== Rattus norvegicus Transmembrane emp24 domain-containing protein 10 (Tmed10) ==

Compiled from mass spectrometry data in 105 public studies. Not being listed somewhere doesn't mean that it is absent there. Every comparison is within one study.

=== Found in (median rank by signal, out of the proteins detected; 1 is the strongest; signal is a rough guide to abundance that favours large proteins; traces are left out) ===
• prostate	#110 of 3900 (1 study)
• submandibular gland	#130 of 4700 (1 study)
• R28 cells	#170 of 4200 (1 study)
• cultured neuronal cells	#240 of 6300 (1 study)
• Sertoli cells	#230 of 4400 (1 study)
• glomerulus	#280 of 6200 (1 study)
• kidney tubules	#350 of 5900 (1 study)
• bone marrow mesenchymal stromal cells	#400 of 7300 (1 study)
• skin	#140 of 780 (1 study)
• INS-1E cells	#460 of 6300 (2 studies, 360 to 540)
• biotube graft	#240 of 1600 (1 study)
• spermatocytes	#480 of 4300 (1 study)
• tendon	#110 of 220 (1 study)
• primary hepatocytes	#370 of 2200 (1 study)
• spermatids	#550 of 4200 (1 study)
• cerebellar white matter	#590 of 4900 (1 study)
• INS-1 832/13 cells	#480 of 3200 (1 study)
• cerebellum molecular layer	#660 of 5100 (1 study)
• cardiomyocytes	#570 of 3500 (4 studies, 380 to 950)
• atrial cardiomyocytes	#640 of 4400 (1 study)
• cardiac fibroblasts	#530 of 2800 (1 study)
• PC12 cells	#600 of 3600 (1 study)
• blood	#380 of 1400 (1 study)
• astrocytes	#490 of 2200 (2 studies, 300 to 680)
• liver microtissues	#310 of 880 (1 study)
• neurointermediate lobe of pituitary	#900 of 7400 (2 studies)
• oligodendrocyte precursor cells	#620 of 3400 (1 study)
• NR8383 cells	#640 of 3700 (2 studies, 640 to 650)
• cardiomyocyte-neuron co-culture	#540 of 2500 (1 study)
• left atrium	#860 of 5600 (1 study)
• spleen	#590 of 2600 (1 study)
• lung	#870 of 5100 (3 studies, 660 to 1400)
• INS-1 cells	#870 of 5000 (1 study)
• cerebral cortex	#770 of 3900 (1 study)
• liver	#690 of 3000 (14 studies, middle half 550 to 720)
• trigeminal ganglion	#890 of 4800 (1 study)
• left ventricle	#960 of 5400 (1 study)
• thymus	#830 of 3800 (1 study)
• RCS cells	#800 of 3400 (1 study)
• testis	#800 of 3000 (4 studies, 580 to 1000)
• C6 cells	#490 of 1100 (2 studies, 330 to 660)
• right atrium	#1200 of 5700 (1 study)
• colon	#650 of 1800 (1 study)
• kidney	#980 of 4000 (6 studies, 760 to 1200)
• periodontal ligament	#380 of 600 (1 study)
• heart primordium	#1300 of 7200 (1 study)
• cortical neurons	#930 of 3300 (2 studies, 600 to 1300)
• primitive heart tube	#1400 of 7100 (1 study)
• heart left ventricle	#970 of 3300 (4 studies, 760 to 1600)
• skeletal muscle	#870 of 2600 (2 studies, 780 to 960)
• heart ventricle	#800 of 2100 (1 study)
• NR8383 macrophages	#630 of 1300 (1 study)
• ependymal cells	#590 of 1100 (1 study)
• lateral septum	#1100 of 3800 (1 study)
• spinal cord	#1400 of 5500 (4 studies, 940 to 4000)
• heart	#1100 of 3100 (12 studies, middle half 990 to 1400)
• right ventricle	#1600 of 5300 (1 study)
• ovary	#1100 of 2400 (1 study)
• cochlea	#1000 of 2000 (1 study)
• spinal dorsal horn	#990 of 1700 (1 study)
• hippocampus	#1800 of 4800 (7 studies, 420 to 2600)
• brain	#1400 of 3000 (8 studies, middle half 1300 to 1500)
• frontal cortex	#2000 of 5800 (2 studies, 590 to 3400)
• medial amygdala	#2100 of 4500 (1 study)
• neocortex	#2100 of 3300 (1 study)
• medial prefrontal cortex	#3000 of 4500 (1 study)

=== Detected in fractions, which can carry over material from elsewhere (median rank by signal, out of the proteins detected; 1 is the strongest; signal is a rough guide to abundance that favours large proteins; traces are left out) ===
• L6 myoblasts, membranes	#140 of 6200 (1 study)
• INS-1E cells, membranes	#180 of 9300 (1 study)
• liver, microsomes	#180 of 5400 (1 study)
• cardiomyocytes, membranes and myofilaments	#170 of 1500 (1 study)
• INS-1E cells, nucleus	#640 of 9300 (1 study)
• spermatids, manchette	#370 of 1700 (1 study)
• brain, synaptic vesicles	#830 of 3200 (1 study)

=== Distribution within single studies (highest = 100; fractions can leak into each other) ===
• liver 100, testis 55, spleen 41, kidney 41, down to brain 18
• fractions of INS-1E cells: membranes 100, whole 40, nucleus 38, cytoplasm 1

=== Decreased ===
• 7-day myotubes vs undifferentiated myoblasts — membrane-enriched fraction of rat L6 myoblast cell line differentiated into myotubes — 1.5-fold (n=3)
• pork protein diet vs casein diet — liver of male Sprague-Dawley rats — 3.2-fold (n=10)

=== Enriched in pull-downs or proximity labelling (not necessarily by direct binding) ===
• UV crosslinking vs no UV, after pacSph labelling — streptavidin pull-downs of pacSph-labelled sphingolipid-protein complexes from Sgpl1-knockout rat Ins1E cells — 5.3-fold (n=4, technical repeats)

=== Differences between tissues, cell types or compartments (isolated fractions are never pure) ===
• synaptic vesicle fraction vs synaptosome fraction — Rattus norvegicus brain — 1.8-fold lower (n=3)
• brain vs liver — Rattus norvegicus — 2.4-fold lower (n=3)
• cardiac fibroblasts vs cardiomyocytes — Rattus norvegicus — 2.2-fold higher (n=3)
• cytoplasm vs total lysate — Rattus norvegicus INS-1E cells — 41-fold lower (n=3)
• membrane fraction vs total lysate — Rattus norvegicus INS-1E cells — 1.8-fold higher (n=3)
• kidney vs liver — Rattus norvegicus — 1.5-fold lower (n=3)
• liver vs brain — Rattus norvegicus — 5.2-fold higher (n=8, technical repeats)
• skeletal muscle vs liver, both fresh frozen — Rattus norvegicus — 3-fold lower (n=4)
• testis vs liver, both fresh frozen — Rattus norvegicus — 1.5-fold lower (n=4)